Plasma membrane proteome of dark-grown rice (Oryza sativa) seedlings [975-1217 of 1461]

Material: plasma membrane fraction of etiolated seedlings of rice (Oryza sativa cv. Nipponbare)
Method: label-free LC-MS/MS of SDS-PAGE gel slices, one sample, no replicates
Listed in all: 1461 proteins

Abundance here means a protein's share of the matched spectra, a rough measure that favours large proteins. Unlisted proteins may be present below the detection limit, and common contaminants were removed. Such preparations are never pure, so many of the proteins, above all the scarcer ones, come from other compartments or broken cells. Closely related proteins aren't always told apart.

| rank | id | protein id | description | amount (%) |
| --- | --- | --- | --- | --- |
| 975 | A0A0E0H7N7 | A0A0E0H7N7 | Choline transporter-like protein | 0.023 |
| 976 | P0504D03.30-1 | Q5QNC8 | Os01g0513700 protein | 0.023 |
| 977 | LOC_Os11g05860 | Q53NC9 | Harpin-induced protein 1 (Hin1), putative | 0.023 |
| 978 | OJ1353_F08.16-1 | Q6ZHG2 | 1-aminocyclopropane-1-carboxylate oxidase | 0.023 |
| 979 | LOC_Os03g57040 | Q10CG6 | AP complex subunit sigma | 0.023 |
| 980 | LOC_Os10g29620 | Q337X4 | Os10g0431900 protein | 0.023 |
| 981 | P0229B10.19-2 | Q69JF3 | Os09g0538000 protein | 0.019 |
| 982 | YCHF1 | Q6Z1J6 | Obg-like ATPase 1 | 0.019 |
| 983 | OsI_37782 | B8BNL0 | Protein kinase domain-containing protein | 0.019 |
| 984 | A0A0E0I602 | A0A0E0I602 | PPM-type phosphatase domain-containing protein | 0.019 |
| 985 | OJ1131_E09.12 | Q75K58 | non-specific serine/threonine protein kinase | 0.019 |
| 986 | A0A0E0HA04 | A0A0E0HA04 | Protein kinase domain-containing protein | 0.019 |
| 987 | Os08g0102100 | Q6Z1Y4 | Nicalin | 0.019 |
| 988 | A0A0E0HIH2 | A0A0E0HIH2 | GTP-binding protein | 0.019 |
| 989 | Os06g0653100 | Q67WQ6 | Os06g0653100 protein | 0.019 |
| 990 | OSJNBa0057L21.1 | Q7XBZ9 | Dynamin-related protein 1C, putative, expressed | 0.019 |
| 991 | A0A0E0I5T4 | A0A0E0I5T4 | Stress responsive protein | 0.019 |
| 992 | OsI_17293 | B8ATU3 | Uncharacterized protein | 0.019 |
| 993 | CESA6 | Q6YVM4 | Probable cellulose synthase A catalytic subunit 6 [UDP-forming] | 0.019 |
| 994 | Os06g0728600 | Q5Z7N1 | Calcium-binding EF hand protein-like | 0.019 |
| 995 | PFK | Q65X97 | ATP-dependent 6-phosphofructokinase | 0.019 |
| 996 | A0A0E0GVD1 | A0A0E0GVD1 | Cellulose synthase | 0.019 |
| 997 | A0A0E0FXS9 | A0A0E0FXS9 | 60S ribosomal protein L13a | 0.019 |
| 998 | EXPA10 | Q7XUD0 | Expansin-A10 | 0.019 |
| 999 | A0A0E0FUV5 | A0A0E0FUV5 | NADH-cytochrome b5 reductase | 0.019 |
| 1000 | Os05g0477300 | Q0DHB9 | 40S ribosomal protein S26 | 0.019 |
| 1001 | H0815C01.9 | Q01J87 | H0815C01.9 protein | 0.019 |
| 1002 | OsI_24602 | B8B6K1 | Dirigent protein | 0.019 |
| 1003 | OsI_00494 | A2WKY2 | FAS1 domain-containing protein | 0.019 |
| 1004 | A0A0E0ILF1 | A0A0E0ILF1 | FAS1 domain-containing protein | 0.019 |
| 1005 | A0A0E0GD96 | A0A0E0GD96 | Usp domain-containing protein | 0.019 |
| 1006 | A0A0E0G6Y7 | A0A0E0G6Y7 | 60S ribosomal protein L35 | 0.019 |
| 1007 | A0A0E0FRY6 | A0A0E0FRY6 | Glycylpeptide N-tetradecanoyltransferase | 0.019 |
| 1008 | OsI_01208 | A2WMY5 | Importin subunit alpha | 0.019 |
| 1009 | Os08g0200500 | Q0J7D9 | Os08g0200500 protein | 0.019 |
| 1010 | A0A0E0J8C7 | A0A0E0J8C7 | Protein kinase domain-containing protein | 0.019 |
| 1011 | OSJNBb0002J11.18 | Q7F947 | OSJNBb0002J11.18 protein | 0.019 |
| 1012 | LOC_Os03g46390 | Q75HA2 | Os03g0666500 protein | 0.019 |
| 1013 | Os05g0490100 | Q6F331 | Os05g0490100 protein | 0.019 |
| 1014 | OsI_27863 | A2YRD4 | MSP domain-containing protein | 0.019 |
| 1015 | A0A0E0FYB6 | A0A0E0FYB6 | Uncharacterized protein | 0.019 |
| 1016 | OSJNBa0008A08.6 | Q7XTA4 | OSJNBa0008A08.6 protein | 0.019 |
| 1017 | A0A0E0HN26 | A0A0E0HN26 | Auxin efflux carrier component | 0.019 |
| 1018 | OSJNBb0016H12.19 | Q84R32 | CBS domain containing protein, expressed | 0.019 |
| 1019 | OsJ_09760 | B9F5P1 | Cytochrome b561 and DOMON domain-containing protein | 0.019 |
| 1020 | A0A0E0H3K3 | A0A0E0H3K3 | MSP domain-containing protein | 0.019 |
| 1021 | A0A0E0HD23 | A0A0E0HD23 | CASP-like protein | 0.019 |
| 1022 | SCAMP1 | A2YMP7 | Putative secretory carrier-associated membrane protein 1 | 0.019 |
| 1023 | OsI_33988 | A2Z8F1 | Uncharacterized protein | 0.019 |
| 1024 | OsJ_12536 | A3AML2 | DUF3700 domain-containing protein | 0.019 |
| 1025 | OsJ_26651 | A3BRA1 | Fiber protein Fb34 | 0.019 |
| 1026 | Os06g0601100 | Q69XK9 | Os06g0601100 protein | 0.019 |
| 1027 | OsJ_37006 | A3CJT6 | Nodulin-like domain-containing protein | 0.019 |
| 1028 | Os01g0731000 | Q94EA5 | Os01g0731000 protein | 0.019 |
| 1029 | Q8S4Y9 | Q8S4Y9 | Glyceraldehyde-3-phosphate dehydrogenase | 0.019 |
| 1030 | OSJNBa0083D01.24 | Q7X7R9 | OSJNBa0083D01.24 protein | 0.019 |
| 1031 | OsI_09443 | B8AEU4 | Epimerase domain-containing protein | 0.019 |
| 1032 | OsI_20226 | A2Y5F8 | 60S ribosomal protein L36 | 0.019 |
| 1033 | A0A0R7VIP9 | A0A0R7VIP9 | S-adenosylmethionine synthase | 0.019 |
| 1034 | OsI_13894 | A2XMW9 | ENT domain-containing protein | 0.019 |
| 1035 | BIP131 | Q6ZBF6 | Proton pump-interactor BIP131 | 0.019 |
| 1036 | Os10g0462900 | Q8H903 | 60 kDa chaperonin | 0.019 |
| 1037 | Os01g0303800 | Q657H4 | Os01g0303800 protein | 0.019 |
| 1038 | LOC_Os03g03570 | Q8S5V3 | Leucine-rich repeat transmembrane protein kinase, putative, expressed | 0.019 |
| 1039 | P0434A03.107 | Q7X990 | Os07g0479200 protein | 0.019 |
| 1040 | A0A0E0GVP0 | A0A0E0GVP0 | Uncharacterized protein | 0.019 |
| 1041 | A0A0E0HDX5 | A0A0E0HDX5 | Uncharacterized protein | 0.019 |
| 1042 | A0A0E0H5D3 | A0A0E0H5D3 | Secretory carrier-associated membrane protein | 0.019 |
| 1043 | Os08g0110500 | Q6ZC56 | RING-type E3 ubiquitin transferase | 0.019 |
| 1044 | OsJ_32215 | B9G6P8 | phospholipase D | 0.019 |
| 1045 | MFP | Q8W1L6 | Peroxisomal fatty acid beta-oxidation multifunctional protein | 0.019 |
| 1046 | OsJ_19165 | B9FL27 | Non-specific serine/threonine protein kinase | 0.019 |
| 1047 | OsJ_05188 | B9F274 | Aldo_ket_red domain-containing protein | 0.019 |
| 1048 | Os01g0835500 | A0A0P0VA55 | Os01g0835500 protein | 0.019 |
| 1049 | Os08g0178700 | Q0J7M1 | diacylglycerol kinase | 0.019 |
| 1050 | A0A0E0H1S6 | A0A0E0H1S6 | Protein kinase domain-containing protein | 0.019 |
| 1051 | ACC1 | Q8S6N5 | Acetyl-CoA carboxylase 1 | 0.019 |
| 1052 | OsI_33775 | B8BH38 | Uncharacterized protein | 0.019 |
| 1053 | A0A0E0H3H6 | A0A0E0H3H6 | Protein kinase domain-containing protein | 0.019 |
| 1054 | A0A0E0HL60 | A0A0E0HL60 | Ubiquitin-like domain-containing protein | 0.019 |
| 1055 | B0FFN1 | B0FFN1 | HR-like lesion-inducer family protein | 0.019 |
| 1056 | OsI_37024 | B8BIJ8 | ATP citrate synthase | 0.019 |
| 1057 | OsI_19014 | B8AZL7 | Uncharacterized protein | 0.019 |
| 1058 | OsI_18470 | B8AY44 | EF-hand domain-containing protein | 0.019 |
| 1059 | OsI_18469 | B8AY43 | CULLIN_2 domain-containing protein | 0.019 |
| 1060 | OsI_13337 | B8AQQ8 | Adenylyl cyclase-associated protein | 0.019 |
| 1061 | A0A0E0HLK6 | A0A0E0HLK6 | Serine/threonine-protein phosphatase | 0.019 |
| 1062 | OsI_02921 | B8ABY6 | Protein SGT1 homolog | 0.019 |
| 1063 | OsI_029135 | A2YXU2 | Proteasome subunit alpha type-7-A | 0.019 |
| 1064 | OsI_25509 | A2YJV9 | WD_REPEATS_REGION domain-containing protein | 0.019 |
| 1065 | OsI_12206 | A2XIE7 | ABC transporter domain-containing protein | 0.019 |
| 1066 | Os09g0497400 | A0A0P0XQ17 | Os09g0497400 protein | 0.019 |
| 1067 | Os03g0848300 | A0A0P0W5Q5 | Os03g0848300 protein | 0.019 |
| 1068 | SERK2 | Q7XV05 | LRR receptor kinase SERK2 | 0.019 |
| 1069 | P0696F12.10 | Q6YVV6 | Putative serine/threonine-specific protein kinase | 0.019 |
| 1070 | A0A0E0FLV6 | A0A0E0FLV6 | Histone H2A | 0.019 |
| 1071 | A0A0E0FSC0 | A0A0E0FSC0 | STAS domain-containing protein | 0.019 |
| 1072 | A0A0E0GW39 | A0A0E0GW39 | Late embryogenesis abundant protein LEA-2 subgroup domain-containing protein | 0.019 |
| 1073 | A0A0E0HLJ6 | A0A0E0HLJ6 | protein disulfide-isomerase | 0.019 |
| 1074 | A0A0E0I5K1 | A0A0E0I5K1 | Usp domain-containing protein | 0.019 |
| 1075 | OsJ_06593 | B9EZS5 | SNARE-interacting protein KEULE | 0.019 |
| 1076 | PAF1 | P52428 | Proteasome subunit alpha type-1 | 0.019 |
| 1077 | LOC_Os11g16410 | Q53LS6 | Os11g0265400 protein | 0.019 |
| 1078 | Os09g0494200 | Q0J0L1 | Os09g0494200 protein | 0.019 |
| 1079 | A0A0E0GGA0 | A0A0E0GGA0 | Uncharacterized protein | 0.019 |
| 1080 | A0A0E0IPN9 | A0A0E0IPN9 | Profilin | 0.019 |
| 1081 | Os02g0815000 | A0A0P0VR59 | Os02g0815000 protein | 0.019 |
| 1082 | OsI_09223 | B8AE20 | Eukaryotic translation initiation factor 3 subunit G | 0.019 |
| 1083 | OsI_09982 | B8AND0 | CYRIA/CYRIB Rac1 binding domain-containing protein | 0.019 |
| 1084 | OsI_16024 | B8AUE7 | Uncharacterized protein | 0.019 |
| 1085 | OsI_25505 | B8B4R1 | Polygalacturonase | 0.019 |
| 1086 | OsI_34679 | B8BIA1 | Calcineurin B-like protein | 0.019 |
| 1087 | Os01g0861700 | Q0JHI7 | Os01g0861700 protein | 0.019 |
| 1088 | LOC_Os11g24560 | Q53NR8 | Protein transport protein SEC23 | 0.019 |
| 1089 | NAD9 | Q35322 | NADH dehydrogenase [ubiquinone] iron-sulfur protein 3 | 0.019 |
| 1090 | PEX11-5 | Q5VRJ8 | Peroxisomal membrane protein 11-5 | 0.019 |
| 1091 | Os04g0685400 | Q7XPU0 | OSJNBa0088H09.16 protein | 0.019 |
| 1092 | Os01g0360600 | Q94DR2 | Dephospho-CoA kinase | 0.019 |
| 1093 | A0A0E0HBE5 | A0A0E0HBE5 | CASP-like protein | 0.019 |
| 1094 | P0683F02.4-1 | Q94DF0 | Os01g0856800 protein | 0.019 |
| 1095 | Os01g0191500 | Q5SNJ4 | Os01g0191500 protein | 0.019 |
| 1096 | B1065E10.47 | Q5N7I4 | Ankyrin-like protein | 0.019 |
| 1097 | Os12g0502800 | A0A0P0YAS8 | Os12g0502800 protein | 0.019 |
| 1098 | OsI_06757 | B8AFL9 | protein-serine/threonine phosphatase | 0.019 |
| 1099 | OsI_25621 | B8B516 | Serine/threonine protein phosphatase 2A regulatory subunit | 0.019 |
| 1100 | P0681F05.133 | Q8GVN6 | Os07g0531600 protein | 0.019 |
| 1101 | A0A0E0HLQ4 | A0A0E0HLQ4 | Longin domain-containing protein | 0.019 |
| 1102 | Os06g0646500 | Q0DAL0 | Os06g0646500 protein | 0.019 |
| 1103 | A0A0E0IV34 | A0A0E0IV34 | DUF538 family protein | 0.019 |
| 1104 | A0A0E0HJV0 | A0A0E0HJV0 | FKS1_dom1 domain-containing protein | 0.019 |
| 1105 | Os02g0103700 | Q0E4R7 | Os02g0103700 protein | 0.019 |
| 1106 | A0A0E0I3N3 | A0A0E0I3N3 | 40S ribosomal protein SA | 0.019 |
| 1107 | A0A0E0G0R7 | A0A0E0G0R7 | CASP-like protein | 0.019 |
| 1108 | A0A0E0H5I6 | A0A0E0H5I6 | V-type proton ATPase subunit G | 0.019 |
| 1109 | A0A0E0HK13 | A0A0E0HK13 | Ozone-responsive stress related protein | 0.019 |
| 1110 | OsI_02040 | B8A8J5 | Protein kinase domain-containing protein | 0.019 |
| 1111 | A0A0E0HW37 | A0A0E0HW37 | Uncharacterized protein | 0.019 |
| 1112 | P0690B02.26-1 | Q8W0D1 | Os01g0721900 protein | 0.019 |
| 1113 | OSJNBa0034B05.23 | Q8S670 | Putative synaptobrevin-like protein | 0.019 |
| 1114 | Os01g0256400 | Q9SDK0 | Dynein light chain | 0.019 |
| 1115 | Os07g0126400 | Q7XAD8 | Os07g0126400 protein | 0.019 |
| 1116 | Os02g0773200 | Q6ZHE6 | Os02g0773200 protein | 0.019 |
| 1117 | Os08g0114300 | Q6YXT5 | Os08g0114300 protein | 0.019 |
| 1118 | B1377B10.21 | Q6ASU6 | Calcium load-activated calcium channel | 0.019 |
| 1119 | LOC_Os11g44940 | Q2QZT1 | Os11g0673100 protein | 0.019 |
| 1120 | H0805A05.14 | Q01IF6 | Serine/threonine protein phosphatase 2A regulatory subunit | 0.015 |
| 1121 | LOC_Os12g37590 | Q2QNJ8 | Prefoldin subunit 3 | 0.015 |
| 1122 | A0A0E0FF06 | A0A0E0FF06 | Protein RER1 | 0.015 |
| 1123 | A0A0E0GHZ2 | A0A0E0GHZ2 | STAS domain-containing protein | 0.015 |
| 1124 | A0A0E0H2B4 | A0A0E0H2B4 | Glucose-6-phosphate 1-dehydrogenase | 0.015 |
| 1125 | A0A0E0HDS5 | A0A0E0HDS5 | Mitochondrial fission 1 protein | 0.015 |
| 1126 | A0A0E0I022 | A0A0E0I022 | Trafficking protein particle complex subunit | 0.015 |
| 1127 | A0A0E0IF07 | A0A0E0IF07 | NTF2 domain-containing protein | 0.015 |
| 1128 | A0A0H3UP39 | A0A0H3UP39 | 3-ketoacyl-CoA thiolase-like protein | 0.015 |
| 1129 | Os05g0414700 | Q0DI56 | Os05g0414700 protein | 0.015 |
| 1130 | OsJ_22657 | B9FQW5 | t-SNARE coiled-coil homology domain-containing protein | 0.015 |
| 1131 | OsI_07852 | A2X6L1 | Uncharacterized protein | 0.015 |
| 1132 | A0A0E0INR6 | A0A0E0INR6 | Serine/threonine-protein kinase | 0.015 |
| 1133 | OsI_23611 | A2YER6 | Alba domain-containing protein | 0.015 |
| 1134 | OsI_20924 | A2Y7A6 | Uncharacterized protein | 0.015 |
| 1135 | OsI_10881 | A2XEW6 | SHSP domain-containing protein | 0.015 |
| 1136 | OsI_27305 | A2YPV2 | 60S ribosomal protein L22-2 | 0.015 |
| 1137 | OsI_07259 | B8AHZ6 | 40S ribosomal protein S8 | 0.015 |
| 1138 | OsI_03369 | B8A812 | ENTH domain-containing protein | 0.015 |
| 1139 | A0A0E0GDY3 | A0A0E0GDY3 | Protein TPLATE | 0.015 |
| 1140 | A0A0E0FIV9 | A0A0E0FIV9 | Protein kinase domain-containing protein | 0.015 |
| 1141 | A0A0E0I5Q0 | A0A0E0I5Q0 | Potassium transporter | 0.015 |
| 1142 | OsI_00618 | A2WLA6 | NPH3 domain-containing protein | 0.015 |
| 1143 | OsI_14311 | B8AN99 | Uncharacterized protein | 0.015 |
| 1144 | OsJ_10815 | B9F8E9 | Small ribosomal subunit protein eS21 | 0.015 |
| 1145 | Os01g0666000 | Q5SN48 | Os01g0666000 protein | 0.015 |
| 1146 | Os02g0221600 | A0A0P0VGP5 | Os02g0221600 protein | 0.015 |
| 1147 | OsI_33051 | B8BG64 | ATP synthase subunit gamma, mitochondrial | 0.015 |
| 1148 | OsI_18188 | A2XZM9 | ADF-H domain-containing protein | 0.015 |
| 1149 | OsJ_01050 | A2ZR53 | Protein kinase domain-containing protein | 0.015 |
| 1150 | OsI_22104 | B8B3X7 | LysM domain-containing protein | 0.015 |
| 1151 | OsI_04603 | B8A6Z7 | Uncharacterized protein | 0.015 |
| 1152 | OsI_34870 | A2ZAT4 | Non-specific lipid-transfer protein | 0.015 |
| 1153 | OsI_18348 | A2Y043 | Peroxidase | 0.015 |
| 1154 | OsI_06201 | A2X1X5 | Uncharacterized protein | 0.015 |
| 1155 | A0A0E0GET9 | A0A0E0GET9 | TOG domain-containing protein | 0.015 |
| 1156 | OsI_35466 | A2ZCG1 | Uncharacterized protein | 0.015 |
| 1157 | OsI_20997 | A2Y7H9 | 60S ribosomal protein L18a | 0.015 |
| 1158 | OsJ_09196 | B9FAH6 | FKS1_dom1 domain-containing protein | 0.015 |
| 1159 | OSJNBb0036F07.15 | Q84MP2 | Emp24/gp25L/p24 family protein, expressed | 0.015 |
| 1160 | Os10g0539900 | A0A0P0XWP1 | Os10g0539900 protein | 0.015 |
| 1161 | OSJNBa0006L06.21 | Q9AV65 | non-specific serine/threonine protein kinase | 0.015 |
| 1162 | Os06g0114700 | Q9LWS9 | Os06g0114700 protein | 0.015 |
| 1163 | Os05g0165900 | Q60D78 | Receptor-like serine/threonine-protein kinase | 0.015 |
| 1164 | Os04g0619800 | Q7XTT8 | OSJNBa0058K23.15 protein | 0.015 |
| 1165 | OsJ_00852 | Q9LDQ4 | Sterol C-22 desaturase-like | 0.015 |
| 1166 | Os02g0126700 | Q6Z2M5 | Small nuclear ribonucleoprotein E | 0.015 |
| 1167 | MUB2 | Q67UI2 | Membrane-anchored ubiquitin-fold protein 2 | 0.015 |
| 1168 | OsI_11562 | A2XGN6 | Protein kinase domain-containing protein | 0.015 |
| 1169 | GOS2 | Q0D5W6 | Protein translation factor SUI1 homolog | 0.015 |
| 1170 | OsJ_18647 | B9FIZ2 | Uncharacterized protein | 0.015 |
| 1171 | P0046D03.138 | Q7EYR6 | Os07g0262200 protein | 0.015 |
| 1172 | OsI_14395 | B8ANR6 | Clat_adaptor_s domain-containing protein | 0.015 |
| 1173 | OsI_38917 | A2ZM60 | HTH myb-type domain-containing protein | 0.015 |
| 1174 | A0A0E0GNX0 | A0A0E0GNX0 | 40S ribosomal protein SA | 0.015 |
| 1175 | H0306F03.5 | Q25A69 | H0306F03.5 protein | 0.015 |
| 1176 | OsI_13929 | B8ALD1 | Thioredoxin | 0.015 |
| 1177 | OsI_10993 | A2XF50 | VOC domain-containing protein | 0.015 |
| 1178 | OsI_20311 | A2Y5N8 | Exocyst subunit Exo70 family protein | 0.015 |
| 1179 | OsI_27553 | A2YQI8 | AB hydrolase-1 domain-containing protein | 0.015 |
| 1180 | OsI_34018 | A2Z8I3 | DUF1681 domain-containing protein | 0.015 |
| 1181 | OsJ_09639 | A3AEQ7 | AB hydrolase-1 domain-containing protein | 0.015 |
| 1182 | OsJ_10316 | A3AGJ2 | Uncharacterized protein | 0.015 |
| 1183 | OsJ_25325 | A3BMQ7 | Abhydrolase_3 domain-containing protein | 0.015 |
| 1184 | OsI_02155 | B8A8X6 | J domain-containing protein | 0.015 |
| 1185 | OsI_09319 | B8AEE2 | EF-hand domain-containing protein | 0.015 |
| 1186 | OsI_32912 | B8BFZ6 | Alanine--tRNA ligase | 0.015 |
| 1187 | Os07g0251200 | Q0D7G0 | Os07g0251200 protein | 0.015 |
| 1188 | OsI_36542 | B8BL54 | TPX2 domain-containing protein | 0.015 |
| 1189 | OsJ_10656 | B9F870 | Uncharacterized protein | 0.015 |
| 1190 | OsJ_01438 | A2ZS73 | Carbohydrate-binding-like fold | 0.015 |
| 1191 | OsI_30396 | A2YYH2 | Polyadenylate-binding protein | 0.015 |
| 1192 | OsI_21011 | A2Y7J4 | Eukaryotic translation initiation factor 3 subunit D | 0.015 |
| 1193 | A0A0E0GV52 | A0A0E0GV52 | procollagen-proline 4-dioxygenase | 0.015 |
| 1194 | A0A0E0GMR9 | A0A0E0GMR9 | Peptidylprolyl isomerase | 0.015 |
| 1195 | A0A0E0GEN7 | A0A0E0GEN7 | Protein kinase domain-containing protein | 0.015 |
| 1196 | P0524G08.110 | Q8GSB1 | Putative calcium/calmodulin-dependent protein kinase CaMK | 0.015 |
| 1197 | TOM20 | A2WYG9 | Probable mitochondrial import receptor subunit TOM20 | 0.015 |
| 1198 | Os11g0499600 | A0A0P0Y2P3 | Os11g0499600 protein | 0.015 |
| 1199 | Os04g0376500 | A0A0P0W992 | Os04g0376500 protein | 0.015 |
| 1200 | A0A0E0IFG8 | A0A0E0IFG8 | ER lumen protein-retaining receptor | 0.015 |
| 1201 | A0A0E0IYB1 | A0A0E0IYB1 | Elongation factor 1-gamma | 0.015 |
| 1202 | A0A0E0G2W4 | A0A0E0G2W4 | ABC transporter domain-containing protein | 0.015 |
| 1203 | P0481E12.49-1 | Q94J09 | GTP-binding protein GTP1 | 0.015 |
| 1204 | OsI_03195 | A2WTK8 | Uncharacterized protein | 0.015 |
| 1205 | Os01g0899000 | Q5N854 | Os01g0899000 protein | 0.015 |
| 1206 | Os01g0173100 | Q94E63 | Os01g0173100 protein | 0.015 |
| 1207 | OsI_20691 | A2Y6P9 | Reticulon-like protein | 0.015 |
| 1208 | OsI_30161 | A2YXU4 | PEROXIDASE_4 domain-containing protein | 0.015 |
| 1209 | OsI_11454 | B8ANZ8 | EGF_CA domain-containing protein | 0.015 |
| 1210 | OSJNBa0042L16.18 | Q4LB28 | OSJNBa0042L16.18 protein | 0.015 |
| 1211 | P0401G10.25-1 | Q5JN27 | Os01g0960400 protein | 0.015 |
| 1212 | Os01g0915800 | Q5N801 | Peptidylprolyl isomerase | 0.015 |
| 1213 | Os02g0139700 | Q6Z2X6 | Cycloartenol synthase | 0.015 |
| 1214 | LOC_Os03g04370 | Q10S38 | Expressed protein | 0.015 |
| 1215 | OSJNBb0075K12.38 | Q8S6F3 | ATP synthase subunit beta | 0.015 |
| 1216 | A0A0E0G6F3 | A0A0E0G6F3 | DUF7906 domain-containing protein | 0.015 |
| 1217 | A0A0E0HDL4 | A0A0E0HDL4 | C2 domain-containing protein | 0.015 |